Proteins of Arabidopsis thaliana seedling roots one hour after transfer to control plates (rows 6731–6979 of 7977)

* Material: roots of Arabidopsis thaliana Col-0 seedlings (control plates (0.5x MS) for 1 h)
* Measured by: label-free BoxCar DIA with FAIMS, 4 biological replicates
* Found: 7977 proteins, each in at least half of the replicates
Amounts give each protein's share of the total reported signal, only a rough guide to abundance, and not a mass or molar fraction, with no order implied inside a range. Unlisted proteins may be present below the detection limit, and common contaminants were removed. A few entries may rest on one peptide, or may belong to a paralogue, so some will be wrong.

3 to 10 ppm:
* ABA4, Protein ABA DEFICIENT 4, chloroplastic [Q8LFP9]
* ABCB20, ABC transporter B family member 20 [Q9M3B9]
* ABCC3, ABC transporter C family member 3 [Q9LK64]
* ACD11, Accelerated cell death 11 [O64587]
* AGO9, Protein argonaute 9 [Q84VQ0]
* AHL7, AT-hook motif nuclear-localized protein 7 [Q4V3E0]
* ALG11, GDP-Man:Man(3)GlcNAc(2)-PP-Dol alpha-1,2-mannosyltransferase [Q9XEE9]
* AMSH1, AMSH-like ubiquitin thioesterase 1 [Q8VYB5]
* APUM6, Pumilio homolog 6, chloroplastic [Q9C5E7]
* APX5, L-ascorbate peroxidase 5, peroxisomal [Q7XZP5]
* ARAC10, Rac-like GTP-binding protein ARAC10 [O82481]
* ARC6, Protein ACCUMULATION AND REPLICATION OF CHLOROPLASTS 6, chloroplastic [Q9FIG9]
* ASPG2, Protein ASPARTIC PROTEASE IN GUARD CELL 2 [Q9LHE3]
* At1g01180, S-adenosyl-L-methionine-dependent methyltransferases superfamily protein [AT1G01180]
* At1g03760, Prefoldin chaperone subunit family protein [AT1G03760]
* At1g06730, pfkB-like carbohydrate kinase family protein [AT1G06730]
* At1g09520, (thale cress) hypothetical protein [AT1G09520]
* At1g13160, ARM repeat superfamily protein [AT1G13160]
* At1g14160, CASP-like protein 1A1 [Q9XI72]
* At1g16905, Curculin-like (mannose-binding) lectin family protein [AT1G16905]
* AT1G17210.1, IAP-like protein 1
* AT1G18720, ER membrane protein%2C putative (DUF962)
* At1g20050, Probable 3-beta-hydroxysteroid-Delta(8),Delta(7)-isomerase [O48962]
* AT1G22060, sporulation-specific protein
* At1g26170, ARM repeat superfamily protein [AT1G26170]
* At1g28660, GDSL esterase/lipase At1g28660 [Q9FPE4]
* At1g29660, GDSL esterase/lipase At1g29660 [Q9C7N5]
* AT1G48460, tRNA-processing ribonuclease BN
* At1g49140, NADH dehydrogenase [ubiquinone] 1 beta subcomplex subunit 10-A [Q9M9B4]
* AT1G50120.1, immunoglobulin
* At1g51580, RNA-binding KH domain-containing protein [AT1G51580]
* AT1G52320, kinesin-like protein
* At1g59520, (thale cress) hypothetical protein [AT1G59520]
* At1g62910/At1g63070, Pentatricopeptide repeat-containing protein At1g62910 [Q9LQ16]
* At1g63610, Uncharacterized protein [AT1G63610]
* At1g63780, Ribosomal RNA processing Brix domain protein [AT1G63780]
* At1g64710, Alcohol dehydrogenase-like 4 [Q8VZ49]
* At1g65720, transmembrane protein [AT1G65720]
* At1g67320, Probable DNA primase large subunit [Q84WJ2]
* At1g67980, Putative caffeoyl-CoA O-methyltransferase At1g67980 [Q9C9W3]
* AT1G71750, Hypoxanthine-guanine phosphoribosyltransferase
* AT1G72410, COP1-interacting protein-like protein
* At1g74640, alpha/beta-Hydrolases superfamily protein [AT1G74640]
* At1g76050, RNA pseudouridine synthase 2, chloroplastic [Q3ECD0]
* AT1G77420.1, alpha/beta-Hydrolases superfamily protein
* At1g79260, Peroxynitrite isomerase Rv2717c [O64527]
* At2g02880, mucin-like protein [AT2G02880]
* At2g18465, Chaperone DnaJ-domain superfamily protein [AT2G18465]
* At2g18900, Transducin/WD40 repeat-like superfamily protein [AT2G18900]
* AT2G20495, Serine/Threonine-kinase
* At2g22030, F-box/kelch-repeat protein At2g22030 [Q9SI02]
* At2g25900, Zinc finger CCCH domain-containing protein 23 [O82307]
* At2g26970, Oligoribonuclease [Q9ZVE0]
* At2g27680, NAD(P)-linked oxidoreductase superfamily protein [AT2G27680]
* At2g29510, At2g29510 [AT2G29510]
* AT2G37680, glucose-induced degradation-like protein
* At2g39795, Uncharacterized protein At2g39795, mitochondrial [Q8W487]
* AT2G43110, U3 containing 90S pre-ribosomal complex subunit
* At2g47380, Probable cytochrome c oxidase subunit 5C-1 [O22912]
* AT3G01810, EEIG1/EHBP1 protein amino-terminal domain protein
* At3g03560, Uncharacterized protein [AT3G03560]
* At3g05850, MuDR family transposase [AT3G05850]
* AT3G07760, Sterile alpha motif (SAM) domain-containing protein
* At3g10980, PLAC8 family protein [AT3G10980]
* AT3G14075, Mono-/di-acylglycerol lipase%2C N-terminal%3BLipase%2C class 3
* At3g18270, cytochrome P450%2C family 77%2C subfamily A%2C polypeptide 5 pseudogene [AT3G18270]
* AT3G20960.1, cytochrome P450%2C family 705%2C subfamily A%2C polypeptide 33
* AT3G21100, RNA-binding (RRM/RBD/RNP motifs) family protein
* At3g27700, Zinc finger CCCH domain-containing protein 41 [Q9LVX1]
* AT3G29185, glutamate NMDA receptor subunit epsilon-1%2C putative (DUF3598)
* AT3G53030.1, ser/arg-rich protein kinase 4
* AT3G53980, Bifunctional inhibitor/lipid-transfer protein/seed storage 2S albumin superfamily protein
* AT3G54150.1, S-adenosyl-L-methionine-dependent methyltransferases superfamily protein
* At3g54680, proteophosphoglycan-like protein [AT3G54680]
* AT3G54970, D-aminoacid aminotransferase-like PLP-dependent enzymes superfamily protein
* At4g00755, F-box protein At4g00755 [Q8LG03]
* AT4G01330, Protein kinase superfamily protein
* At4g07820, CAP (Cysteine-rich secretory proteins%2C Antigen 5%2C and Pathogenesis-related 1 protein) superfamily protein [AT4G07820]
* AT4G08580, microfibrillar-associated protein-like protein
* At4g09040, RNA-binding (RRM/RBD/RNP motifs) family protein [AT4G09040]
* AT4G09620, Mitochondrial transcription termination factor family protein
* At4g11410, NAD(P)-binding Rossmann-fold superfamily protein [AT4G11410]
* At4g13270, Late embryogenesis abundant (LEA) hydroxyproline-rich glycoprotein family [AT4G13270]
* At4g14200, Pentatricopeptide repeat (PPR) superfamily protein [AT4G14200]
* At4g22110, Alcohol dehydrogenase-like 5 [Q0V7W6]
* AT4G24880, snurportin-1 protein
* At4g29530, Thiamine phosphate phosphatase-like protein [Q9SU92]
* At4g30780, ATP-dependent DNA helicase [AT4G30780]
* AT4G31210, DNA topoisomerase%2C type IA%2C core
* AT4G31330, transmembrane protein%2C putative (Protein of unknown function%2C DUF599)
* AT4G33110, S-adenosyl-L-methionine-dependent methyltransferases superfamily protein
* AT4G34310, alpha/beta-Hydrolases superfamily protein
* AT4G36140, disease resistance protein (TIR-NBS-LRR class)
* AT4G37020, initiation factor 4A-like protein
* At5g07800, Flavin-containing monooxygenase FMO GS-OX-like 9 [Q9FF12]
* At5g08420, RNA-binding KH domain-containing protein [AT5G08420]
* At5g11280, tail fiber [AT5G11280]
* AT5G14500, aldose 1-epimerase family protein
* At5g15760, Small ribosomal subunit protein cS23y [Q9LFV0]
* At5g16010, 3-oxo-5-alpha-steroid 4-dehydrogenase family protein [AT5G16010]
* At5g16950, krueppel-like factor [AT5G16950]
* AT5G17170.1, rubredoxin family protein
* At5g22620, Probable 2-carboxy-D-arabinitol-1-phosphatase [Q9FNJ9]
* AT5G24340, 3'-5' exonuclease domain-containing protein
* At5g25270, Ubiquitin-like superfamily protein [AT5G25270]
* At5g28220, Protein prenylyltransferase superfamily protein [AT5G28220]
* AT5G38380.1, zinc transporter
* AT5G38720.1, ribosomal RNA-processing 7 protein
* AT5G39540.1, F-box associated ubiquitination effector family protein
* At5g40080, Mitochondrial ribosomal protein L27 [AT5G40080]
* AT5G41880.1, DNA primase POLA3
* AT5G44080.1, Basic-leucine zipper (bZIP) transcription factor family protein
* At5g44400, Berberine bridge enzyme-like 26 [Q9FKU8]
* At5g44410, Berberine bridge enzyme-like 27 [Q9FI25]
* AT5G47730, Sec14p-like phosphatidylinositol transfer family protein
* At5g49950, alpha/beta-Hydrolases superfamily protein [AT5G49950]
* AT5G50310.1, Galactose oxidase/kelch repeat superfamily protein
* AT5G50340.1, DNA repair protein RadA-like protein
* At5g50410, ribonucleoside-diphosphate reductase subunit beta [AT5G50410]
* AT5G51400.1, PLAC8 family protein
* At5g58950, Protein kinase superfamily protein [AT5G58950]
* At5g65207, Uncharacterized protein [AT5G65207]
* At5g65910, BSD domain-containing protein [AT5G65910]
* AT5G66290, BLOC-1-related complex subunit 5
* At5g66950, Pyridoxal phosphate (PLP)-dependent transferases superfamily protein [AT5G66950]
* ATG13B, Autophagy-related protein 13b [F4J8V5]
* ATG2, Autophagy-related protein 2 [F8S296]
* AVT3C, Amino acid transporter AVT3C [Q9SVG0]
* BHLH129, Transcription factor bHLH129 [Q9ZW81]
* BHLH36, Transcription factor bHLH36 [Q9FLI1]
* BZIP30, bZIP transcription factor 30 [Q9SIG8]
* CAMTA1, Calmodulin-binding transcription activator 1 [Q9FY74]
* CAMTA4, Calmodulin-binding transcription activator 4 [Q9FYG2]
* CAT8, Cationic amino acid transporter 8, vacuolar [Q9SHH0]
* CAX1, Vacuolar cation/proton exchanger 1 [Q39253]
* CAX4, Vacuolar cation/proton exchanger 4 [Q945S5]
* CBP20, Nuclear cap-binding protein subunit 2 [Q9XFD1]
* CBSDUFCH1, Putative DUF21 domain-containing protein At3g13070, chloroplastic [Q9LK65]
* CBSX6, CBS domain-containing protein CBSX6 [Q8GZA4]
* CDKB2-1, Cyclin-dependent kinase B2-1 [Q8LF80]
* CEP3, KDEL-tailed cysteine endopeptidase CEP3 [Q9STL5]
* CHR5, Protein CHROMATIN REMODELING 5 [F4IV99]
* CKS2, Cyclin-dependent kinases regulatory subunit 2 [Q9SJJ5]
* CML19, Calcium-binding protein CML19 [O23184]
* CPK28, Calcium-dependent protein kinase 28 [Q9FKW4]
* CRWN2, Protein CROWDED NUCLEI 2 [Q9SAF6]
* CYP71A20, Cytochrome P450 71A20 [Q9T0K2]
* CYP81F1, Cytochrome P450 81F1 [O65790]
* CYS3, Cysteine proteinase inhibitor 3 [Q41906]
* DBR4, Double-stranded RNA-binding protein 4 [Q8H1D4]
* DIM1A, Ribosomal RNA small subunit methyltransferase [O22268]
* DMP3, Protein DMP3 [Q9STW3]
* DTX19, Protein DETOXIFICATION 19 [Q9LUH2]
* ECT1, YTH domain-containing protein ECT1 [Q3MK94]
* EREX, PX domain-containing protein EREX [Q9LSB9]
* ESD4, Ubiquitin-like-specific protease ESD4 [Q94F30]
* FAR1, Fatty acyl-CoA reductase 1 [Q39152]
* FH7, Formin-like protein 7 [Q9XIE0]
* FKBP16-1, Peptidyl-prolyl cis-trans isomerase FKBP16-1, chloroplastic [Q944B0]
* FLXL4, Protein FLX-like 4 [Q9FH51]
* FT/TSF, Protein FLOWERING LOCUS T [Q9SXZ2]
* FTRC, Ferredoxin-thioredoxin reductase catalytic chain, chloroplastic [Q9SJ89]
* GALT5, Hydroxyproline O-galactosyltransferase GALT5 [Q8RX55]
* GOLS3, Galactinol synthase 3 [O80518]
* GT20, Probable xyloglucan galactosyltransferase GT20 [Q9FHD8]
* GWD3, Phosphoglucan, water dikinase, chloroplastic [Q6ZY51]
* HAB1, Protein phosphatase 2C 16 [Q9CAJ0]
* HHL1, Protein HHL1, chloroplastic [Q8LDL0]
* HIPL2, HIPL2 protein [Q94F08]
* HIPP34, Heavy metal-associated isoprenylated plant protein 34 [Q0WV37]
* HIRA, Protein HIRA [Q9LXN4]
* ICL, Isocitrate lyase [P28297]
* INVD, Probable alkaline/neutral invertase D [F4I2X9]
* IPK2a, Inositol polyphosphate multikinase alpha [Q9LY23]
* IQD30, Protein IQ-DOMAIN 30 [Q501D2]
* KIN14F, Kinesin-like protein KIN-14F [Q8W1Y3]
* KIN4A, Kinesin-like protein KIN-4A [Q8GS71]
* KINUA, Kinesin-like protein KIN-UA [Q9FZ06]
* KLCR3, Protein KINESIN LIGHT CHAIN-RELATED 3 [F4HSX9]
* LAC6, Laccase-6 [Q9ZPY2]
* LTPG5, Non-specific lipid transfer protein GPI-anchored 5 [Q9LJ86]
* LYM3, LysM domain-containing GPI-anchored protein 3 [Q6NPN4]
* MAMYB, Transcription factor MAMYB [Q9ASQ2]
* MBF1C, Multiprotein-bridging factor 1c [Q9LV58]
* MBP2C, Protein MICROTUBULE BINDING PROTEIN 2C [Q9LEZ4]
* MED20A, Mediator of RNA polymerase II transcription subunit 20a [Q6NPF4]
* MES9, Methylesterase 9 [O23171]
* MINE1, Cell division topological specificity factor homolog, chloroplastic [Q9C4Z7]
* MOS1, Protein MODIFIER OF SNC1 1 [Q9SB63]
* MPK18, Mitogen-activated protein kinase 18 [Q9C5C0]
* MSL3, Mechanosensitive ion channel protein 3, chloroplastic [Q8L7W1]
* MSL4, Mechanosensitive ion channel protein 4 [Q9LPG3]
* NAC002/NAC019/NAC032/…, NAC domain-containing protein 2 [Q39013]
* NDL2, Protein NDL2 [Q9ASU8]
* NEK6, Serine/threonine-protein kinase Nek6 [Q9LT35]
* NET4B, Protein NETWORKED 4B [Q84VY2]
* NIFU2, NifU-like protein 2, chloroplastic [Q93W20]
* NPC1, Non-specific phospholipase C1 [Q8L7Y9]
* NPY5, Phototropic-responsive NPH3 family protein NPY5 [Q0WL52]
* NRPD2b/NRPD2, DNA-directed RNA polymerase D subunit 2b [Q9LV32]
* NRT3.1, High-affinity nitrate transporter 3.1 [Q9FGS5]
* NSRA, Nuclear speckle RNA-binding protein A [A1A6K6]
* OSB4, Protein OSB4, chloroplastic [Q9FYJ2]
* OTU6, OVARIAN TUMOR DOMAIN-containing deubiquitinating enzyme 6 [Q9XIP2]
* PBL15, Probable serine/threonine-protein kinase PBL15 [Q9SY91]
* PER53, Peroxidase 53 [Q42578]
* petB, Cytochrome b6 [P56773]
* PEX1, Peroxisomal ATPase PEX1 [Q9FNP1]
* PME31, Pectinesterase 31 [Q9LVQ0]
* POLIA, DNA polymerase I A, chloroplastic/mitochondrial [F4I6M1]
* POLIB, DNA polymerase I B, chloroplastic/mitochondrial [Q84ND9]
* PROT3/PROT1, Proline transporter 3 [Q9SJP9]
* PSAH2/PSAH1, Photosystem I reaction center subunit VI-2, chloroplastic [Q9SUI6]
* PSAT, Phospholipid--sterol O-acyltransferase [Q4VCM1]
* PUB35, U-box domain-containing protein 35 [Q9SW11]
* PUX1, Plant UBX domain-containing protein 1 [Q9LK22]
* PYG7, Tetratricopeptide repeat domain-containing protein PYG7, chloroplastic [B9DHG0]
* RAF1.2, Rubisco accumulation factor 1.2, chloroplastic [Q9SR19]
* RDR2, RNA-dependent RNA polymerase 2 [O82504]
* REF6, Lysine-specific demethylase REF6 [Q9STM3]
* RGI2, LRR receptor-like serine/threonine-protein kinase RGI2 [C0LGV1]
* RGLG4, E3 ubiquitin-protein ligase RGLG4 [Q9SAL0]
* RH36, DEAD-box ATP-dependent RNA helicase 36 [Q9SA27]
* RNR2A, Ribonucleoside-diphosphate reductase small chain A [P50651]
* RRP45B, Exosome complex component RRP45B [Q9M209]
* SAC1, Phosphatidylinositol-3-phosphatase SAC1 [Q7XZU3]
* SCPL4, Serine carboxypeptidase-like 4 [Q9CAU4]
* SNL3, Paired amphipathic helix protein Sin3-like 3 [O48686]
* SOG1, SUPPRESSOR OF GAMMA RESPONSE 1 [Q6NQK2]
* SRL1, Pre-mRNA splicing factor SR-like 1 [Q8RWB1]
* STKL1, Transcription factor STKL1 [Q8LG05]
* STO9, Cytosolic sulfotransferase 9 [Q9FX55]
* STY17, Serine/threonine-protein kinase STY17 [Q8RWL6]
* SYD, Chromatin structure-remodeling complex protein SYD [F4IHS2]
* TBL14, Protein trichome birefringence-like 14 [Q0WPS0]
* TIF3B1, Eukaryotic translation initiation factor 3 subunit B [Q9C5Z1]
* TL17, Thylakoid lumenal 17.4 kDa protein, chloroplastic [P81760]
* TMN4, Transmembrane 9 superfamily member 4 [Q9FHT4]
* TOPP5, Serine/threonine-protein phosphatase PP1 isozyme 5 [P48485]
* TPS25, Terpenoid synthase 25 [Q9LIA1]
* TYRAAT1, Arogenate dehydrogenase 1, chloroplastic [Q944B6]
* UBC3, Ubiquitin-conjugating enzyme E2 3 [P42746]
* UGT72E1, UDP-glycosyltransferase 72E1 [Q94A84]
* UGT85A1, UDP-glycosyltransferase 85A1 [Q9SK82]
* VIII-A/VIII-1, Myosin-3 [F4I507]
* VLN1, Villin-1 [O81643]
* VSR2, Vacuolar-sorting receptor 2 [O22925]
* VUP1, Vascular-related unknown protein 1 [Q9LSZ3]
* XI-H, Myosin-14 [F4JM19]